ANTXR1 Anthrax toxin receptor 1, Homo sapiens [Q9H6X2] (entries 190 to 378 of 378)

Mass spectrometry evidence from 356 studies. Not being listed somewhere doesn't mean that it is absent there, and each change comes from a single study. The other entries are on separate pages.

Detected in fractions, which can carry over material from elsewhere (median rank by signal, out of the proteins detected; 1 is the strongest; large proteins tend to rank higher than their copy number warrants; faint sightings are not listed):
  SK-N-AS cells, plasma membrane — #810 of 4400 (1 study)
  ARPE-19 cells, early endosomes — #640 of 2600 (1 study)
  blood plasma, depleted of abundant proteins — #640 of 2200 (3 studies, 360 to 760)
  HEK293T cells, extracellular vesicles — #710 of 2500 (1 study)
  rhabdomyosarcoma cells, membranes — #970 of 4500 (1 study)
  NLF cells, plasma membrane — #1100 of 4300 (1 study)
  NBL-S cells, plasma membrane — #1200 of 4800 (1 study)
  glioblastoma cells, mitochondria-associated membranes — #2100 of 7500 (1 study)

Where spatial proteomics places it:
  plasma membrane — HFFF2 cells, fibroblasts, U2OS cells, U251 cells, HEK293 cells, SGBS preadipocytes, A549 cells

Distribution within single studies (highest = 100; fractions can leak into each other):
  thyroid cancer cells 100, autonomic ganglia cancer cell lines 79, pleura cancer cell lines 69, central nervous system cancer cell lines 68, down to biliary tract cancer cell lines 5
  BT-549 cells 100, HCC70 cells 52, HCC1937 cells 41, LCC2 cells 38, down to SK-BR-3 cells 22
  MDA-MB-157 cells 100, HCC1143 cells 60, HCC38 cells 52, SUM149PT cells 52, down to HCC1419 cells 23
  BT-549 cells 100, MDA-MB-231 cells 60, HCC1599 cells 56, MDA-MB-468 cells 49, down to SUM185PE cells 26
  hepatic stellate cells 100
  foreskin fibroblasts 100, embryoid bodies 22, induced pluripotent stem cells 17
  foreskin fibroblasts 100, embryonic stem cells 45, embryoid bodies 45
  foreskin fibroblasts 100, embryoid bodies 35, embryonic stem cells 28
  TOM-1 cells cell surface 100, SUP-B15 cells cell surface 11, RS4;11 cells cell surface 5, SEM cells cell surface 1
  COG-LL-317 cells 100, PF-382 cells 84, KARPAS-45 cells 55, MOLT-3 cells 53, down to 697 cells 8
  COR-L24 cells 100, KYSE-270 cells 62, SU.86.86 cells 37
  fractions of trophectoderm stem cells: extracellular vesicles 100, nanovesicles 35
  SNU-182 cells 100, HLF cells 35, HLE cells 25, PH5CH hepatocytes 24, down to Hep3B cells 7
  SNU-182 cells 100, HLF cells 34, PH5CH-LTm cells 28, PH5CM-LTb1 cells 26, down to Hep3B cells 7
  fractions of neural stem cells: nucleus 100, whole 60, cytosol 49
  fractions of HEK293T cells: REEP5-positive ER membrane vesicles 100, microsomes 51, whole 19

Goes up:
  6 Gy irradiation (48 h) vs untreated, in PBRM1 knockout cells — human 1BR3-hTERT immortalized fibroblasts — 1.5-fold (n=2)
  MDM2 knockout vs non-targeting control, both infected with SARS-CoV-2 — human A549 lung adenocarcinoma cells expressing ACE2 and H2B-mRFP, infected with SARS-CoV-2 — 2.3-fold (n=4)
  TGS1 knockdown vs control shRNA — human acute myeloid leukaemia cells — 2.4-fold (n=3)
  osteogenic induction for 14 days vs growth medium (day 0), mock control cells — human ASC/TERT1 adipose-derived mesenchymal stem cells carrying an empty vector — 1.9-fold (n=3)
  triple-negative breast tumor vs matched adjacent non-tumor tissue — surgically resected breast tissue from patients with triple-negative breast cancer — 2.4-fold (n=9)
  1% O2 vs 20% O2 for 7 days — primary human coronary artery endothelial cells cultured for 7 days — quantified only in 1% O2 (n=5)
  Torin plus ATR inhibitor vs Torin alone — cultured human cells (FamC set) — 1.4-fold (n=4)
  Torin vs DMSO — cultured human cells (FamB set) — 1.4-fold (n=4)
  Torin plus ATR inhibitor vs Torin alone — cultured human cells (FamB set) — 1.7-fold (n=4)
  conversion into adipocyte-like cells vs non-converted fibroblasts — normal human dermal fibroblasts cultured in vitro — 1.7-fold (n=6)
  60 days of differentiation vs undifferentiated stem cells — human neocortex-derived neuroepithelial stem cell cultures — 2.2-fold (n=3)
  90 days of differentiation vs undifferentiated stem cells — human neocortex-derived neuroepithelial stem cell cultures — 1.9-fold (n=3)
  120 days of differentiation vs undifferentiated stem cells — human neocortex-derived neuroepithelial stem cell cultures — 5.7-fold (n=2)
  neoplastic parenchyma vs histologically healthy acinar parenchyma — microdissected parenchymal regions of pancreas from pancreatic ductal adenocarcinoma patients — 4.8-fold (n=9)
  differentiated glioma cells vs glioma stem-like cells — conditioned medium of patient-derived human glioblastoma cell lines MGG4, MGG6 and MGG8 — quantified only in differentiated cells (n=3)
  non-peripartum cardiomyopathy vs healthy donors — left ventricular myocardium of adult women — 1.7-fold (n=4)
  chronic heat stress 39 °C for 1 day vs 37 °C, wild type — human HEK293T cells — 2-fold (n=3)
  chronic heat stress 39 °C for 4 days vs 37 °C, wild type — human HEK293T cells — 2.2-fold (n=3)
  MG132 (from 2 h after infection) vs no MG132, in vaccinia virus infection at 12 h — human HFFF-TERT fibroblasts — 1.4-fold (n=3)
  Torin2 (24 h) vs DMSO — human HMC3 microglial cells — 2-fold (n=3)
  RSL3 vs vehicle (DMSO) — human HT-1080 fibrosarcoma cells — 1.4-fold (n=3)
  day 2 vs day 0 of neuronal differentiation — H9 human embryonic stem cells differentiating into induced neurons by NGN2 induction — 1.4-fold (n=2)
  day 4 vs day 0 of neuronal differentiation — H9 human embryonic stem cells differentiating into induced neurons by NGN2 induction — 1.6-fold (n=2)
  day 6 vs day 0 of neuronal differentiation — H9 human embryonic stem cells differentiating into induced neurons by NGN2 induction — 2.1-fold (n=2)
  day 8 vs day 0 of neuronal differentiation — H9 human embryonic stem cells differentiating into induced neurons by NGN2 induction — 1.4-fold (n=2)
  day 60 vs day 5 of maturation, cTnC D65A mutant — human iPSC-derived cardiomyocytes — 7.7-fold (n=3)
  chronic BRAF-inhibitor resistant vs parental, both DMSO-treated — human K029A melanoma cells — 4-fold (n=3)
  pitavastatin (24 h) vs DMSO, in LacZ-expressing cells — chronically BRAF-inhibitor adapted human K029A melanoma cells — 1.4-fold (n=3)
  50 µM forskolin (24 h) vs ethanol solvent control — human KGN granulosa tumor cells — 4-fold (n=3)
  long-term estrogen-deprived (LTED) cells in their own estrogen-free medium vs parental cells in normal medium — human MCF7 breast cancer cells — 1.6-fold (n=3)
  long-term estrogen deprivation vs parental regular medium — human MCF7 breast cancer cells — 1.9-fold (n=3)
  palbociclib (7 days) vs DMSO, in serum-containing medium — human MDA-MB-231 breast cancer cells — 1.7-fold (n=2)
  palbociclib (7 days) vs DMSO, serum-free medium for the last 24 h — human MDA-MB-231 breast cancer cells — 1.3-fold (n=3)
  day 2 vs day 0 of adipogenic induction, no inhibitor — human mesenchymal stem cells during induced adipogenic differentiation — 2.9-fold (n=3)
  TGFb1 (20 ng/ml, 5 h) vs untreated, both with control siRNA — conditioned medium of immortalized Duchenne muscular dystrophy human myotubes — 6-fold (n=3)
  TGFb1 (20 ng/ml, 5 h) vs untreated, both with SETDB1 knockdown — conditioned medium of immortalized Duchenne muscular dystrophy human myotubes — 3.5-fold (n=3)
  crenolanib vs PDGFB — conditioned medium of human pancreatic stellate cells — 1.7-fold (n=3)
  IL-1β priming vs unprimed — conditioned medium of placenta-derived mesenchymal stromal cells from human donors — 1.9-fold (n=3)
  day 18 vs day 0 of neuronal induction, 2D culture — human ReNcell neural stem cells differentiated into neurons — 1.5-fold (n=2)
  heterozygous USP7 knockout vs wild type, undifferentiated — human SH-SY5Y neuroblastoma cells — 1.8-fold (n=3)
  heterozygous USP7 knockout vs wild type, differentiated — human SH-SY5Y neuroblastoma cells — 1.6-fold (n=3)
  retinoic acid in 10% FBS for 6 days vs undifferentiated — human SH-SY5Y neuroblastoma cells — 2.3-fold (n=3)
  retinoic acid then retinoic acid plus TPA in 10% FBS for 6 days vs undifferentiated — human SH-SY5Y neuroblastoma cells — 1.9-fold (n=3)
  retinoic acid in 3% FBS for 6 days vs undifferentiated — human SH-SY5Y neuroblastoma cells — 1.7-fold (n=3)
  retinoic acid then retinoic acid plus TPA in 3% FBS for 6 days vs undifferentiated — human SH-SY5Y neuroblastoma cells — 1.7-fold (n=3)
  3D culture vs 2D culture — human SK-HEP-1 hepatocellular carcinoma cells — 2.4-fold (n=4)
  VZV infection (22 h) vs uninfected — human SK-N-BE2 neuroblastoma cells — 1.8-fold (n=4)
  2-bromopalmitate vs DMSO vehicle — PMA-differentiated human THP-1 macrophages stimulated with LPS and IFNγ for 3 h — 3.4-fold (n=3)
  chloroquine vs untreated — small extracellular vesicles from human triple-negative breast cancer cells — 1.8-fold (n=3)
  chloroquine vs untreated, both in MAP1LC3B knockout — small extracellular vesicles from human triple-negative breast cancer cells — 1.7-fold (n=2)
  GRASP55 knockout vs wild type — secreted proteins in culture medium of human WI-26 fibroblasts — 1.6-fold (n=4)
  aging vs control — human WI-38 fibroblast cells — 1.5-fold

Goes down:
  riboflavin-deficient vs 1 µM riboflavin medium, 144 h — human A375 melanoma cells — 2-fold (n=5)
  NS1 G184R vs NS1 G184 virus (S103/I106 background) — human A549 cells — 2.4-fold (n=6)
  NS1 G184R vs NS1 G184 virus (F103/M106 background) — human A549 cells — 2-fold (n=6)
  influenza A virus infection (18 h) vs mock — human A549 cells — 2.1-fold (n=3)
  SARS-CoV-2 infection (24 h) vs uninfected — human A549-ACE2 cells — 1.4-fold (n=2)
  adrenocortical tumour vs normal adrenal tissue — adrenal gland tissue from children — 1.5-fold (n=32)
  nsp15 H235A EndoU mutant vs wild-type SARS-CoV-2 (72 h) — human stem cell-derived lung alveolar type II epithelial cells — 1.6-fold (n=3)
  about 31-33 weeks vs about 20 weeks of gestation — albumin-depleted amniotic fluid from pregnant women — 1.3-fold (n=7)
  term vs second trimester gestation — extracellular vesicles isolated from human amniotic fluid — 3.3-fold (n=6)
  COVID-19 patients vs healthy controls — high-abundance-protein-depleted serum from adult humans — 1.5-fold (n=7)
  first postoperative day vs before surgery — serum of patients undergoing elective major surgery — 1.8-fold (n=20)
  doxycycline-induced EWSR1-ERG knockdown vs untreated — human CHLA-25 Ewing sarcoma cells with doxycycline-inducible EWSR1-ERG shRNA — 1.6-fold (n=3)
  cortical organoids (IDMA medium) vs undifferentiated iPSCs — 10-week cortical organoids differentiated from human induced pluripotent stem cells vs human induced pluripotent stem cells (UCLiOO017-A-1 line) — 2-fold (n=3)
  rosiglitazone vs solvent control — adipocytes differentiated in culture from stromal vascular fraction cells of human subcutaneous adipose tissue — 2.1-fold (n=7)
  BRG1 knockout after 8 months vs early time point — human HCT116 colorectal cancer cells — 1.4-fold (n=2)
  BI03058451 (1 µM, 24 h) vs DMSO — human HEK293 cells — 1.8-fold (n=3)
  cycloheximide (100 µg/ml, 24 h) vs DMSO — human HEK293 cells — 1.9-fold (n=3)
  CC-885 (1 µM, 24 h) vs DMSO — human HEK293 cells — 1.7-fold (n=3)
  hypoxia (1% O2, 1 week) vs normoxia (21% O2) — human HEK293 wild-type cells — 1.8-fold (n=3)
  TSPAN2 overexpression vs CD63 overexpression — extracellular vesicles from human HEK-293T cells — 3.3-fold (n=3)
  acetaminophen vs DMSO vehicle — human HepG2 hepatoma cells — 2.3-fold (n=3)
  testosterone, follistatin and myokine cocktail combined vs untreated — human embryonic stem cell-derived skeletal muscle myotubes (GENEA016 line) differentiated in culture — 1.6-fold (n=3)
  HCMV infection (72 h) vs mock, in wild-type cells — human HFF-1 foreskin fibroblasts — 1.8-fold (n=4)
  HCMV infection (48 h) vs mock, in ZAP knockout cells — human HFF-1 foreskin fibroblasts — 1.6-fold (n=4)
  HCMV infection (72 h) vs mock, in ZAP knockout cells — human HFF-1 foreskin fibroblasts — 3.3-fold (n=4)
  vaccinia virus infection (18 h) vs mock — human HFFF-TERT fibroblasts, cell-surface glycoprotein enrichment — 1.7-fold (n=2)
  narciclasine (24 h) vs DMSO — human HMC3 microglial cells — 1.6-fold (n=3)
  Inflachromene (5 days) vs untreated — proliferative early-passage human IMR90 lung fibroblasts — 2.2-fold (n=3)
  induced hepatocytes vs iPSCs, both control — induced hepatocytes differentiated from human iPSCs in culture vs human induced pluripotent stem cells — quantified only in iPSC control (n=5)
  day 12 vs day 0 of neuronal differentiation — H9 human embryonic stem cells differentiating into induced neurons by NGN2 induction — 1.4-fold (n=2)
  day 7 of neuronal induction vs undifferentiated iPSCs — human iPSC-derived cells carrying doxycycline-inducible NGN2, cultured feeder-free — 9.4-fold (n=3)
  day 14 of neuronal induction vs undifferentiated iPSCs — human iPSC-derived cells carrying doxycycline-inducible NGN2, cultured feeder-free — 2.5-fold (n=3)
  iPSC 201B7 vs parental dermal fibroblasts — human induced pluripotent stem cells 201B7 vs human dermal fibroblasts HDF1388 in culture — 3.3-fold (n=3)
  JC polyomavirus infection (day 21) vs mock infection — small extracellular vesicles from the supernatant of human iPSC-derived astrocytes — 1.8-fold (n=4)
  JC polyomavirus infection (day 28) vs mock infection — small extracellular vesicles from the supernatant of human iPSC-derived astrocytes — 2.4-fold (n=4)
  TNFα and IL-1β stimulation (14 days) vs unstimulated — small extracellular vesicles from the supernatant of human iPSC-derived astrocytes — 1.9-fold (n=5)
  day 17 of differentiation vs day 0 — human induced pluripotent stem cells differentiated into keratinocytes in culture — 1.7-fold (n=5)
  LPS (24 h) vs unstimulated — human iPSC-derived macrophages (KOLF2 line) differentiated in culture — 2-fold (n=3)
  day 21 of neuronal differentiation vs undifferentiated iPSCs — human KOLF2.1J iPSCs differentiated into neurons in culture — quantified only in day 0 (n=5)
  day 4 of differentiation vs day 0 iPSCs — human Ff-I01 iPSCs differentiated into hepatocyte-like cells in 2D culture — 2.8-fold (n=2)
  day 7 of differentiation vs day 0 iPSCs — human Ff-I01 iPSCs differentiated into hepatocyte-like cells in 2D culture — 1.5-fold (n=3)
  day 11 of differentiation vs day 0 iPSCs — human Ff-I01 iPSCs differentiated into hepatocyte-like cells in 2D culture — 2.3-fold (n=3)
  day 13 of differentiation vs day 0 iPSCs — human Ff-I01 iPSCs differentiated into hepatocyte-like cells in 2D culture — 2.8-fold (n=3); this study has 2 more such comparisons
  erdafitinib-resistant vs parental — human JMSU1 bladder cancer cells — 3.1-fold (n=3)
  differentiation day 1 (24 h) vs proliferating myoblasts (day -1) — immortalized human KM155C25 skeletal muscle satellite cells — 1.7-fold (n=3)
  differentiation day 2 (48 h) vs proliferating myoblasts (day -1) — immortalized human KM155C25 skeletal muscle satellite cells — 2-fold (n=3)
  differentiation day 3 (72 h) vs proliferating myoblasts (day -1) — immortalized human KM155C25 skeletal muscle satellite cells — 2-fold (n=3)
  differentiation day 4 (96 h) vs proliferating myoblasts (day -1) — immortalized human KM155C25 skeletal muscle satellite cells — 1.5-fold (n=3)
  hepatocellular carcinoma vs intrahepatic cholangiocarcinoma on normal liver — fresh-frozen tumour tissue from patients with liver or bile duct cancers — 7.8-fold (n=6)
  LNCaP prostate cancer cells vs benign RWPE-1 cells, both in MEM — human LNCaP prostate cancer cells vs human RWPE-1 benign prostate epithelial cells — quantified only in RWPE-1 MEM (n=3)
  compound T (48 h) vs DMSO — human LNCaP cells — 3.7-fold (n=3)
  TR-57 (150 nM, 48 h) vs DMSO vehicle — human MDA-MB-231 triple-negative breast cancer cells — 1.8-fold (n=11)
  radioresistant vs parental (radiosensitive) — human MDA-MB-231 triple-negative breast cancer cells — quantified only in parental (n=3)
  IGF1 supplementation vs none, day 3 of differentiation — primary human myotubes differentiated in culture from skeletal muscle myoblasts in serum-free medium — 1.5-fold (n=4)
  IGF1 supplementation vs none, day 9 of differentiation — primary human myotubes differentiated in culture from skeletal muscle myoblasts in serum-free medium — 1.6-fold (n=4)
  IGF1 supplementation vs none, day 10 of differentiation — primary human myotubes differentiated in culture from skeletal muscle myoblasts in serum-free medium — 1.6-fold (n=4)
  day 10 vs day 1 of differentiation, without IGF1 — primary human myotubes differentiated in culture from skeletal muscle myoblasts in serum-free medium — 1.8-fold (n=4)
  day 10 vs day 1 of differentiation, with IGF1 — primary human myotubes differentiated in culture from skeletal muscle myoblasts in serum-free medium — 2.4-fold (n=4)
  IFN-γ (24 h) vs no IFN-γ, both with PTP4A1 siRNA — human NCI-H1944 lung adenocarcinoma cells — 1.6-fold (n=3)
  IFN-γ (48 h) vs no IFN-γ, both with PTP4A1 siRNA — human NCI-H1944 lung adenocarcinoma cells — 1.3-fold (n=3)
  ATG9A knockout vs sgGAL4 control — human OVCAR-8 ovarian cancer cells — 1.9-fold (n=3)
  compound T (48 h) vs DMSO — human PC3 cells — 2.4-fold (n=3)
  β-boswellic acid (50 µM, 48 h) vs untreated — human PC-3 prostate cancer cells — 1.6-fold (n=3)
  palbociclib alone (enlarged) vs palbociclib plus Torin1 for 6 days — human RPE1 cells arrested in G1 with palbociclib — 1.3-fold (n=3)
  enlarged cells vs contact-inhibited cells, both in palbociclib for 6 days — human RPE1 cells arrested in G1 with palbociclib — 1.3-fold (n=3)
  KSFM vs MEM culture medium in RWPE-1 cells — human RWPE-1 benign prostate epithelial cells — 1.6-fold (n=3)
  10 µM TBBPA vs DMSO (8 days) — in vitro differentiated human SGBS adipocytes — 1.9-fold (n=4)
  10 µM TCBPA vs DMSO (8 days) — in vitro differentiated human SGBS adipocytes — 1.5-fold (n=4)
  differentiated vs undifferentiated, wild type — human SH-SY5Y neuroblastoma cells — 2.3-fold (n=3)
  temozolomide for 6 days vs untreated — human U251 glioblastoma cells under continuous temozolomide treatment — 2.1-fold (n=5)
  reconditioning with whole blood vs decellularized — tissue-engineered human veins — 1.3-fold (n=15)

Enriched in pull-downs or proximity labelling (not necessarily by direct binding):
  HA-calnexin pull-down vs HA tag alone, mock-infected — anti-HA pull-downs from human A549 cells constitutively expressing HA-tagged proteins — quantified only in CNX mock (n=4)
  HA-SARS-CoV-2 ORF3 pull-down vs control pull-down — anti-HA pull-downs from human A549 cells expressing HA-tagged viral proteins — 5-fold (n=4)
  wild-type KRAS PhastID pull-down vs no-bait control — PhastID proximity-labeling streptavidin pull-downs from human A549 cells — quantified only in KRAS WT bait (n=3)
  KRAS G12C PhastID pull-down vs no-bait control — PhastID proximity-labeling streptavidin pull-downs from human A549 cells — quantified only in KRAS G12C bait (n=3)
  CD9-TurboID vs cytosolic TurboID, 30 min biotin — streptavidin pull-downs of biotinylated proteins from CD9-knockout human A549 lung epithelial cells — quantified only in CD9 uninfected 30 min (n=3)
  CD9-TurboID vs cytosolic TurboID, 60 min biotin — streptavidin pull-downs of biotinylated proteins from CD9-knockout human A549 lung epithelial cells — quantified only in CD9 uninfected 60 min (n=3)
  CD9-TurboID vs cytosolic TurboID, 240 min biotin — streptavidin pull-downs of biotinylated proteins from CD9-knockout human A549 lung epithelial cells — quantified only in CD9 uninfected 240 min (n=3)
  anti-PD-L1 proximity biotinylation pull-down vs IgG1 isotype control — streptavidin pull-downs of surface proximity-biotinylated proteins from human BLM melanoma cells — 3.7-fold (n=3)
  P44L HA-N-MYC pull-down vs control pull-down — anti-HA pull-downs from human HEK293 cells — quantified only in P44L N-MYC (n=2)
  wild-type GCase pull-down vs empty vector control — anti-FLAG pull-downs from human Flp-In T-REx HEK293 cells inducibly expressing V5-FLAG-tagged GCase or empty vector — quantified only in WT GCase (n=2)
  E326K GCase pull-down vs empty vector control — anti-FLAG pull-downs from human Flp-In T-REx HEK293 cells inducibly expressing V5-FLAG-tagged GCase or empty vector — quantified only in E326K GCase (n=2)
  L444P GCase pull-down vs empty vector control — anti-FLAG pull-downs from human Flp-In T-REx HEK293 cells inducibly expressing V5-FLAG-tagged GCase or empty vector — quantified only in L444P GCase (n=2)
  with hydroxylamine vs without hydroxylamine — acyl-biotin exchange pull-downs from human HEK293T cells — quantified only in with hydroxylamine (n=2)
  PLD3-FLAG pull-down vs untagged PLD3 control — anti-FLAG pull-downs from human HEK293T cells co-expressing PLD3 and FICD — quantified only in PLD3-FLAG bait (n=3)
  Tks5-BirA* pull-down vs BirA* alone pull-down — avidin pull-downs of biotinylated proteins from human MDA-MB-231 breast cancer cells stably expressing BirA* fusions, grown on gelatin with biotin — 4.2-fold (n=2)
  biotin-labelled surface pull-down vs no-biotin control — surface-biotinylated proteins from human NCH82 glioblastoma cells — quantified only in NCH82 biotin (n=3)
  endocytosed biotinylated capture vs control capture, hypoxia — streptavidin pull-downs from patient-derived glioblastoma culture U3047MG — 7.9-fold (n=3)
  surface-biotinylated capture vs control capture, hypoxia — streptavidin pull-downs from patient-derived glioblastoma culture U3017MG — 13-fold (n=3)
  endocytosed biotinylated capture vs control capture, hypoxia — streptavidin pull-downs from patient-derived glioblastoma culture U3017MG — 17-fold (n=3)
  biotin-labelled surface pull-down vs no-biotin control — surface-biotinylated proteins from human U-87 MG glioblastoma cells — quantified only in U87 biotin (n=3)

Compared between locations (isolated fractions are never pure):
  density fraction 7 (mitochondria-enriched EVs) vs fraction 4 (endo-lysosomal-enriched EVs) — extracellular vesicles isolated by density gradient from postmortem brain tissue of individuals with Alzheimer's disease — 1.7-fold lower (n=8)
  fibroblasts vs iPSCs — Homo sapiens — 5.9-fold higher (n=3)
  foreskin fibroblasts vs H9 embryonic stem cells — Homo sapiens — 2.2-fold higher (n=3)
  foreskin fibroblasts vs HS980 embryonic stem cells — Homo sapiens — 3.5-fold higher (n=3)
  nuclear vs cytoplasmic fraction, mock-infected — Homo sapiens foreskin fibroblasts — 2.8-fold lower (n=3)
  microsomes vs cell lysate — human HEK293T cells expressing cleavable epitope-tagged REEP5 — 2.3-fold higher (n=3)
  hepatic stellate cells vs hepatocytes — Homo sapiens — quantified only in Stellate cells (n=3)
  100,000 g pellet vs 10,000 g pellet — extracellular vesicles from conditioned medium of human Jurkat cells — 2.3-fold higher (n=3)
  nucleus vs cytosol — human neural stem cells — 2-fold higher (n=4)
  extracellular vesicles vs whole cell lysate — Homo sapiens trophectoderm stem cells — 5.2-fold higher (n=6)

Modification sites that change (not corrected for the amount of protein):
  K374 ubiquitylation (GlyGly on lysine) (Q9H6X2): atrial fibrillation vs sinus rhythm — left atrial appendage tissue of patients undergoing cardiac valve surgery — 1.7-fold higher (n=3)
  K445 ubiquitylation (GlyGly on lysine) (Q9H6X2): atrial fibrillation vs sinus rhythm — left atrial appendage tissue of patients undergoing cardiac valve surgery — 1.7-fold higher (n=3)
  S362 phosphorylation (Q9H6X2): RICTOR shRNA vs scrambled shRNA, both not irradiated — human ACHN kidney cancer cells with RICTOR shRNA vs human ACHN kidney cancer cells with scrambled shRNA — 1.7-fold lower (n=4)
  S362 phosphorylation (Q9H6X2): 8 days vs 0 min of differentiation — human pluripotent stem cells differentiating into cerebral organoids — 1.3-fold higher (n=4)
  S381 phosphorylation (Q9H6X2): 10% serum (10 min) vs untreated — human ML-1 cells — 2.3-fold lower (n=4)
  S381 phosphorylation (Q9H6X2): kinase-dead DYRK1A(K188R)-SFB vs wild-type DYRK1A-SFB overexpression — human RPE-1 retinal pigment epithelial cells — 1.4-fold higher (n=4)
  S403 phosphorylation (Q9H6X2): vvDD-IL2 vaccinia virus infection vs mock — human PANC-1 pancreatic carcinoma cells — 1.5-fold lower (n=4)
  S563 phosphorylation (Q9H6X2): Salmonella infection (2 h) vs uninfected — human HCT116 cells — 2.3-fold lower (n=3)
  S563 phosphorylation (Q9H6X2): USP7 inhibitor (2 h) vs untreated — human retinal pigment epithelial cells — 1.4-fold higher (n=3)
  S563 phosphorylation (Q9H6X2): DYRK1A(WT)-SFB overexpression vs parental — human RPE-1 retinal pigment epithelial cells — 1.4-fold higher (n=4)
  S563 phosphorylation (Q9H6X2): kinase-dead DYRK1A(K188R)-SFB vs wild-type DYRK1A-SFB overexpression — human RPE-1 retinal pigment epithelial cells — 1.3-fold lower (n=4)